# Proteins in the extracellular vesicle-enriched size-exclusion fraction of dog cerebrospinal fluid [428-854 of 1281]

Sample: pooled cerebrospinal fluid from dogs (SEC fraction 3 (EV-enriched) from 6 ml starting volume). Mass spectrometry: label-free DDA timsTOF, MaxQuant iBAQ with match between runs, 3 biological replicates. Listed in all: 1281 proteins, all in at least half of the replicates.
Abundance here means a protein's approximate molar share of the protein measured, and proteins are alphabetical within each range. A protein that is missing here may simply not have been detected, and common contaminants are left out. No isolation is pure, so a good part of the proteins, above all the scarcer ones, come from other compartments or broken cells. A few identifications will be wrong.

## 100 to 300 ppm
gene	protein
A0A5F4CA42	Ig-like domain-containing protein
ACE	Angiotensin-converting enzyme
ALCAM	CD166 antigen
ANPEP	Aminopeptidase N
APOB	Apolipoprotein B
B3GAT3	Galactosylgalactosylxylosylprotein 3-beta-glucuronosyltransferase
B4GALT1	Beta-1,4-galactosyltransferase 1
C3H4orf48	Uncharacterized protein
CAB39L	Calcium binding protein 39 like
CAP1	Adenylyl cyclase-associated protein
CAPG	Macrophage-capping protein
CAPZA2	F-actin-capping protein subunit alpha-2
CAT	Catalase
CCN3	Cellular communication network factor 3
CHODL	Chondrolectin
COL12A1	Collagen type XII alpha 1 chain
COL15A1	Collagen type XV alpha 1 chain
COL2A1	Type IIA procollagen
CUTA	CutA divalent cation tolerance homolog
ECM1	Uncharacterized protein
EXTL2	Exostosin like glycosyltransferase 2
F11	Prekallikrein
F9	Coagulation factor IX
FIBIN	Fin bud initiation factor homolog
GPLD1	Glycosyl-phosphatidylinositol-specific phospholipase D
HSPA1	Heat shock 70 kDa protein 1
IFT57	Intraflagellar transport protein 57 homolog
IGKC	Immunoglobulin kappa constant
J9NZT2	Ig-like domain-containing protein
JAML	Junction adhesion molecule like
LIN7C	Uncharacterized protein
LOC100855913	Myeloid associated differentiation marker
LOC102151751	IGv domain-containing protein
LOC484960	Anaphylatoxin-like domain-containing protein
MAN2B1	Alpha-mannosidase
NBL1	NBL1, DAN family BMP antagonist
NME2	Nucleoside diphosphate kinase B
PAFAH1B2	Platelet activating factor acetylhydrolase 1b catalytic subunit 2
PGD	6-phosphogluconate dehydrogenase, decarboxylating
PLSCR3	Phospholipid scramblase
POMGNT1	Protein O-linked-mannose beta-1,2-N-acetylglucosaminyltransferase 1
PRELP	Proline and arginine rich end leucine rich repeat protein
PSMA3	Proteasome subunit alpha type
PSMA5	Proteasome subunit alpha type
PSMA6	Proteasome subunit alpha type
PSMA7	Proteasome 20S subunit alpha 7
PSMB1	Proteasome subunit beta
PSMB2	Proteasome subunit beta
RGMA	Repulsive guidance molecule BMP co-receptor a
RIDA	2-iminobutanoate/2-iminopropanoate deaminase
SELENOF	Sep15_SelM domain-containing protein
SLC20A2	Phosphate transporter
SNTB1	Syntrophin beta 1
TCN2	Transcobalamin 2

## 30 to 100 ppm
symbol	protein_name
A0A5F4CG44	UBC core domain-containing protein
A0A5F4D572	Ig-like domain-containing protein
A0A5F4D5I3	Ig-like domain-containing protein
A0A5F4DCA5	Ig-like domain-containing protein
ABHD14B	Abhydrolase domain containing 14B
ACTC1	Actin alpha cardiac muscle 1
ACTN4	Actinin alpha 4
ADAM15	ADAM metallopeptidase domain 15
ADAMTS1	ADAM metallopeptidase with thrombospondin type 1 motif 1
ADH5	S-(hydroxymethyl)glutathione dehydrogenase
ADIM	Adiponectin M
ADPGK	ADP dependent glucokinase
AKAP7	A-kinase anchoring protein 7
AKR1B1	Aldo_ket_red domain-containing protein
ALAD	Delta-aminolevulinic acid dehydratase
ALDH1A1	Aldehyde dehydrogenase 1 family member A1
ALDH1A2	Aldehyde dehydrogenase 1 family member A2
ALDH1L1	Uncharacterized protein
ALDH7A1	Aldehyde dehydrogenase (NAD(+))
ANGPTL1	Angiopoietin like 1
ANGPTL2	Angiopoietin like 2
ANTXR1	ANTXR cell adhesion molecule 1
ANTXR2	Anthrax toxin receptor
ANXA3	Annexin
APLP2	Amyloid beta precursor like protein 2
APM1	Adiponectin
APOC2	Apolipoprotein C-II
APP	Amyloid-beta A4 protein
ARPC4	Actin-related protein 2/3 complex subunit 4
ATOX1	Copper transport protein ATOX1
ATP2B1	Calcium-transporting ATPase
ATP2B4	Calcium-transporting ATPase
ATP6V1B2	Vacuolar proton pump subunit B
ATP6V1G1	V-type proton ATPase subunit G 1
B7-1	T-cell co-stimulatory protein B7-1
BCAM	Basal cell adhesion molecule
BCAT1	Branched-chain-amino-acid aminotransferase
BMP6	Bone morphogenetic protein 6
BPNT2	3(2), 5-bisphosphate nucleotidase 2
BTD	Biotinidase
CA11	Carbonic anhydrase 11
CAB39	Calcium binding protein 39
CADM3	Cell adhesion molecule 3
CADM4	Cell adhesion molecule 4
CALY	Calcyon neuron specific vesicular protein
CAND1	Cullin associated and neddylation dissociated 1
CAPN1	Calcium-activated neutral proteinase 1
CAPNS1	Calcium-activated neutral proteinase small subunit
CAPZB	F-actin-capping protein subunit beta
CCN2	Cellular communication network factor 2
CCT2	CCT-beta
CCT3	T-complex protein 1 subunit gamma
CCT4	T-complex protein 1 subunit delta
CD248	CD248 molecule
CD44	CD44 antigen
CD48	CD48 molecule
CDH13	Cadherin-13
CGREF1	Uncharacterized protein
CHI3L1	Chitinase-3-like protein 1
CKMT1A	Creatine kinase
CLEC11A	C-type lectin domain containing 11A
CLIC4	Chloride intracellular channel protein
CLUAP1	Clusterin associated protein 1
CNP	2,3-cyclic-nucleotide 3-phosphodiesterase
CNTFR	Ciliary neurotrophic factor receptor subunit alpha
CNTN2	Contactin 2
COL28A1	Collagen type XXVIII alpha 1 chain
COL5A1	Collagen type V alpha 1 chain
COL7A1	Collagen type VII alpha 1 chain
CPE	Carboxypeptidase E
CPN2	Carboxypeptidase N subunit 2
CPNE3	Copine 3
CRABP2	Cellular retinoic acid binding protein 2
CRB2	Uncharacterized protein
CRIP2	Cysteine rich protein 2
CRYZ	PKS_ER domain-containing protein
CSF1	Colony stimulating factor 1
CSPG4	Chondroitin sulfate proteoglycan 4
CSTB	Cystatin B
CTSL	Procathepsin L
CYCS	Cytochrome c
DCTN2	Uncharacterized protein
DCXR	Dicarbonyl and L-xylulose reductase
DDAH2	Dimethylargininase
DDT	Uncharacterized protein
DHDH	Trans-1,2-dihydrobenzene-1,2-diol dehydrogenase
DHRS13	Flotillin
DNASE1L1	Deoxyribonuclease
E2RTC1	Ig-like domain-containing protein
EFR3A	EFR3 homolog A
EHD1	EH domain containing 1
EIF6	Eukaryotic translation initiation factor 6
ELOB	Elongin B
EMB	Embigin
EPHA4	Receptor protein-tyrosine kinase
ESD	S-formylglutathione hydrolase
F10	Coagulation factor X
F12	Uncharacterized protein
F13A1	Coagulation factor XIII A chain
F1PHL7	IGv domain-containing protein
F1PKL6	Ig-like domain-containing protein
FAM126A	Family with sequence similarity 126 member A
FAM234A	Family with sequence similarity 234 member A
FBN1	Fibrillin 1
FCGR1A	Uncharacterized protein
FCMR	Fc fragment of IgM receptor
FERMT3	Fermitin family member 3
FGL1	Fibrinogen like 1
FHL1	Four and a half LIM domains 1
FLOT1	Flotillin
FMOD	Fibromodulin
FRRS1L	Ferric chelate reductase 1 like
FSTL1	Follistatin like 1
FSTL5	Follistatin like 5
FTH1	Ferritin heavy chain
FTL	Ferritin light chain
GAS1	Growth arrest specific 1
GBA	Glucosylceramidase
GLTP	Ion_trans domain-containing protein
GLUL	Glutamine synthetase
GNA13	G protein subunit alpha 13
GNAI1	G protein subunit alpha i1
GNB4	G protein subunit beta 4
GNPDA2	Glucosamine-6-phosphate isomerase
GNPTG	N-acetylglucosamine-1-phosphate transferase subunit gamma
GPC1	Glypican-1
GPC6	Uncharacterized protein
GPRC5B	G protein-coupled receptor class C group 5 member B
GSTO1	Glutathione-dependent dehydroascorbate reductase
GYG1	Glycogenin 1
H2AC7	Histone H2A
HABP2	Hyaluronan binding protein 2
HAL	Histidine ammonia-lyase
HAPLN3	Hyaluronan and proteoglycan link protein 3
HPRT1	Hypoxanthine-guanine phosphoribosyltransferase
HSP90B1	Endoplasmin
HSPA5	78 kDa glucose-regulated protein
HSPB11	Heat shock protein family B (small) member 11
HTRA1	HtrA serine peptidase 1
ICAM1	Intercellular adhesion molecule 1
IFT122	Intraflagellar transport protein 122 homolog
IFT172	Intraflagellar transport 172
IFT22	Intraflagellar transport 22
IFT27	Intraflagellar transport 27
IFT46	Intraflagellar transport protein 46 homolog
IFT74	Intraflagellar transport 74
IFT80	WD_REPEATS_REGION domain-containing protein
IFT81	Intraflagellar transport 81
IFT88	Intraflagellar transport 88
IGFALS	Insulin like growth factor binding protein acid labile subunit
IGFBP5	Insulin-like growth factor-binding protein 5
IGFBP6	Insulin like growth factor binding protein 6
IGSF8	Immunoglobulin superfamily member 8
IL34	Interleukin 34
INPP5E	Inositol polyphosphate-5-phosphatase E
IQGAP1	IQ motif containing GTPase activating protein 1
ITGAM	Integrin subunit alpha M
ITIH5	Inter-alpha-trypsin inhibitor heavy chain 5
J9P3L5	Ig-like domain-containing protein
KCTD12	Potassium channel tetramerization domain containing 12
KIF5B	Kinesin-like protein
KIFAP3	Kinesin associated protein 3
L7N0E7	Uncharacterized protein
LAMA4	Laminin subunit alpha 4
LAP3	Cysteinylglycine-S-conjugate dipeptidase
LCA5	Lebercilin LCA5
LCP1	Lymphocyte cytosolic protein 1
LDLR	Low density lipoprotein receptor
LMAN2	Vesicular integral-membrane protein VIP36
LOC100688446	Uncharacterized protein
LOC100855871	Uncharacterized protein
LOC111095293	Uncharacterized protein
LOC608055	Uncharacterized protein
LRP1	LDL receptor related protein 1
LRRC17	Leucine rich repeat containing 17
LRRC57	Uncharacterized protein
LTBP1	Latent transforming growth factor beta binding protein 1
LTBP4	Latent transforming growth factor beta binding protein 4
LYN	Tyrosine-protein kinase
LZTFL1	Leucine zipper transcription factor-like protein 1
MAN1C1	alpha-1,2-Mannosidase
MAN2A2	Alpha-mannosidase
MATN2	Matrilin 2
MATN4	Matrilin 4
MGAM	Maltase-glucoamylase
MGAT1	Alpha-1,3-mannosyl-glycoprotein 2-beta-N-acetylglucosaminyltransferase
MGAT2	Alpha-1,6-mannosyl-glycoprotein 2-beta-N-acetylglucosaminyltransferase
MOG	Myelin oligodendrocyte glycoprotein
MPI	Mannose-6-phosphate isomerase
MRC1	Mannose receptor C-type 1
MRC2	Mannose receptor C type 2
NAPA	NSF attachment protein alpha
NASP	Alcohol dehydrogenase
NCAN	Neurocan
NDRG2	Protein NDRG2
NOTCH3	Notch receptor 3
NPEPPS	Aminopeptidase
NPTXR	Uncharacterized protein
NRXN2	Neurexin 2
NRXN3	Uncharacterized protein
NT5E	5-nucleotidase ecto
NUDC	Nuclear distribution protein C homolog
NUTF2	NTF2 domain-containing protein
OLFML2B	Olfactomedin like 2B
OMG	Oligodendrocyte myelin glycoprotein
PCBP2	Uncharacterized protein
PDCD1LG2	Programmed cell death 1 ligand 2
PDCD6	Programmed cell death 6
PDCD6IP	Programmed cell death 6 interacting protein
PDGFRB	Platelet-derived growth factor receptor beta
PDIA6	Protein disulfide-isomerase A6
PDXK	Pyridoxal kinase
PENK	Leu-enkephalin
PEPD	Peptidase D
PFKM	ATP-dependent 6-phosphofructokinase, muscle type
PFKP	6-phosphofructokinase
php	Phospholipid hydroperoxide glutathione peroxidase
PI4KA	Phosphatidylinositol 4-kinase alpha
PKDCC	Protein kinase domain containing, cytoplasmic
PLD3	Phospholipase D family member 3
PLOD1	Procollagen-lysine 5-dioxygenase
PLOD3	Procollagen-lysine 5-dioxygenase
PLXNB2	Plexin B2
POSTN	Periostin
PPA1	Inorganic diphosphatase
PPP1CB/PPP1CC/PPP1CA	Serine/threonine-protein phosphatase PP1-beta catalytic subunit
PPP1R1B	
PRKACA	cAMP-dependent protein kinase catalytic subunit alpha
PRKAR1A	Protein kinase cAMP-dependent type I regulatory subunit alpha
PROC	Vitamin K-dependent protein C
PrP	Major prion protein
PRPS1	Phosphoribosyl pyrophosphate synthetase 1
PSMA2	Proteasome subunit alpha type
PTPRC	Protein-tyrosine-phosphatase
QDPR	Quinoid dihydropteridine reductase
RAB1	Ribonuclease A B1
RAB14	Ras-related protein Rab-14
RAB23	RAB23, member RAS oncogene family
RAB8A	Ras-related protein Rab-8A
RAB8B	RAB8B, member RAS oncogene family
RALB	Small monomeric GTPase
RAN	GTP-binding nuclear protein Ran
RAP1A	RAP1A, member of RAS oncogene family
RCN1	Reticulocalbin 1
RDX	Radixin
RETN	Resistin
RNH1	Ribonuclease inhibitor
RPSA	40S ribosomal protein SA
RRAS	RAS related
S100A13	S100 calcium binding protein A13
SBSPON	Somatomedin B and thrombospondin type 1 domain containing
SCG2	Manserin
SCG5	C-terminal peptide
SELENOP	SelP_N domain-containing protein
SEPTIN2	Septin
SERPINA11	Serpin family A member 11
SERPINA7	Serpin family A member 7
SERPINB6	Serpin family B member 6
SEZ6L	Seizure related 6 homolog like
SEZ6L2	Seizure related 6 homolog like 2
SFRP1	Secreted frizzled-related protein 1
SH3BGRL3	SH3 domain binding glutamate rich protein like 3
SIRPA	Uncharacterized protein
SKP1	S-phase kinase-associated protein 1
SLC12A4	Solute carrier family 12 member 4
SLC16A1	Monocarboxylate transporter 1
SLC2A12	Solute carrier family 2 member 12
SLC2A3	Solute carrier family 2, facilitated glucose transporter member 3
SLC39A12	Solute carrier family 39 member 12
SLC6A20	Solute carrier family 6 member 20
SLCO1A2	Solute carrier organic anion transporter family member
SMCHD1	Structural maintenance of chromosomes flexible hinge domain containing 1
SNED1	Sushi, nidogen and EGF like domains 1
SNRPD3	Small nuclear ribonucleoprotein Sm D3
SORCS1	Sortilin related VPS10 domain containing receptor 1
SPOCK3	SPARC (osteonectin), cwcv and kazal like domains proteoglycan 3
SPON1	F-spondin
SRGN	Serglycin
SST	Somatostatin
ST14	ST14 transmembrane serine protease matriptase
STIP1	Stress induced phosphoprotein 1
STK39	Non-specific serine/threonine protein kinase
STOM	Stomatin
SVEP1	Sushi, von Willebrand factor type A, EGF and pentraxin domain containing 1
TAGLN	Transgelin
TAGLN2	Transgelin
TCP1	CCT-alpha
TGFBR3	Transforming growth factor beta receptor 3
THBS1	Thrombospondin 1
TKFC	ATP-dependent dihydroxyacetone kinase
TKT	Transketolase
TNR	Tenascin R
TPM2	Tropomyosin 2
TRAF3IP1	TRAF3 interacting protein 1
TSKU	Tsukushi, small leucine rich proteoglycan
TTC26	Intraflagellar transport protein 56
TTC7A	Tetratricopeptide repeat domain 7A
TUBA4A	Tubulin alpha chain
TWF1	Twinfilin actin binding protein 1
VCL	Metavinculin
VCP	15S Mg(2+)-ATPase p97 subunit
VIM	Vimentin
VSIG4	V-set and immunoglobulin domain containing 4
WBP2	WW domain binding protein 2
WFDC2	WAP four-disulfide core domain protein 2
XXYLT1	Xyloside xylosyltransferase 1
XYLT1	Xylosyltransferase 1

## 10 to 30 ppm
gene	name
A0A5F4CLB9	Ig-like domain-containing protein
ACTR3	Actin-like protein 3
ALDH9A1	Aldehyde dehydrogenase 9 family member A1
APC	APC regulator of WNT signaling pathway
ATF6B	Activating transcription factor 6 beta
BLVRB	Biliverdin reductase B
BTBD17	BTB domain containing 17
C4BPB	Complement component 4 binding protein beta
CA14	Carbonic anhydrase 14
CACNA2D2	Calcium voltage-gated channel auxiliary subunit alpha2delta 2
CD86	CD86 molecule
CDC37	Hsp90 chaperone protein kinase-targeting subunit
CNDP1	Carnosine dipeptidase 1
COMP	Cartilage oligomeric matrix protein
CPA4	Carboxypeptidase A4
CPB2	Carboxypeptidase B2
CPED1	Cadherin like and PC-esterase domain containing 1
CPQ	Carboxypeptidase Q
CREG1	Cellular repressor of E1A stimulated genes 1
CSPG5	Chondroitin sulfate proteoglycan 5
CYBRD1	Cytochrome b reductase 1
ECHDC1	Ethylmalonyl-CoA decarboxylase 1
EHD3	EH domain containing 3
EHD4	EH domain containing 4
EIF4H	Eukaryotic translation initiation factor 4H
ENTPD6	Ectonucleoside triphosphate diphosphohydrolase 6
F11R	Junctional adhesion molecule 1
FREM2	FRAS1 related extracellular matrix 2
GAL3ST4	Galactose-3-O-sulfotransferase 4
GANAB	Glucosidase II alpha subunit
GNAO1	G protein subunit alpha o1
GNPTAB	N-acetylglucosamine-1-phosphate transferase subunits alpha and beta
HSPA2	Heat shock protein family A (Hsp70) member 2
HSPA4	Heat shock 70 kDa protein 4
IFI30	IFI30 lysosomal thiol reductase
IFT52	Intraflagellar transport 52
IGFBP4	Insulin-like growth factor-binding protein 4
IMPA1	Inositol-1-monophosphatase
KIAA1549L	KIAA1549 like
LAMA1	Laminin subunit alpha 1
LFNG	LFNG O-fucosylpeptide 3-beta-N-acetylglucosaminyltransferase
MINPP1	Multiple inositol-polyphosphate phosphatase 1
MSN	Moesin
MYH9	Myosin-9
MYO1B	Myosin IB
NDST1	[Heparan sulfate]-glucosamine N-sulfotransferase
NLGN2	Neuroligin 2
NME1	Nucleoside diphosphate kinase A
NRXN1	Uncharacterized protein
NWD1	NACHT and WD repeat domain containing 1
PFKL	ATP-dependent 6-phosphofructokinase
PGM1	Phosphoglucomutase 1
PLA1A	Phospholipase A1 member A
PSMA1	Proteasome subunit alpha type
PTGR1	15-oxoprostaglandin 13-reductase
SEMA7A	Semaphorin 7A
SHH	Hedgehog protein
SIL1	SIL1 nucleotide exchange factor
SLC13A4	Solute carrier family 13 member 4
SLC43A3	Solute carrier family 43 member 3
ST8SIA5	ST8 alpha-N-acetyl-neuraminide alpha-2,8-sialyltransferase 5
STAB1	Stabilin 1
TFRC	Transferrin receptor protein 1
UCHL1	Ubiquitin carboxyl-terminal hydrolase
WDR1	WD repeat domain 1
YWHAG	Tyrosine 3-monooxygenase/tryptophan 5-monooxygenase activation protein gamma